MGAL_10B042941 – Coatomer subunit delta, Mytilus galloprovincialis

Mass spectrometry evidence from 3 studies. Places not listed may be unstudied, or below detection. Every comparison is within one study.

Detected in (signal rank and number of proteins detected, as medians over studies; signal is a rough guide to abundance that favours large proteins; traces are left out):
gill [rank 490 of 3600 (1 study)]
hemocytes [rank 270 of 1100 (1 study)]
oocytes [rank 510 of 2700 (1 study)]